LOC100814262 (Cellulose synthase) in Glycine max

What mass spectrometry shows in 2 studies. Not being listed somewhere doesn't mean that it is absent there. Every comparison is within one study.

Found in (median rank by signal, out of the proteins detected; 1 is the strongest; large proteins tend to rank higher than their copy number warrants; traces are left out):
- root [#1700 of 5500 (1 study)]
- radicle [#1300 of 3100 (1 study)]

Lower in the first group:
- flooding (2 days) vs non-flooded, in wild type, in roots including hypocotyl of 4-day-old soybean seedlings, cultivar Enrei: 3.1x (n=3)
- flooding (2 days) vs non-flooded, in mutant line, in roots including hypocotyl of 4-day-old soybean seedlings, flooding-tolerant mutant line: 2.6x (n=3)